== grk4 (G protein-coupled receptor kinase) in Danio rerio ==

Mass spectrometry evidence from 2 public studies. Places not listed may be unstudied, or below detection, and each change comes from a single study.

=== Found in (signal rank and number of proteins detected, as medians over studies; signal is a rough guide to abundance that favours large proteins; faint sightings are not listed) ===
  embryo | no. 4200 of 7700 (1 study)
  PAC2 cells | no. 4300 of 6400 (1 study)

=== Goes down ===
  zebrafish PAC2 embryonic cell line cultured cells | day 18 (early stationary phase) vs day 7 (mid-exponential phase) | 1.5x (n=3)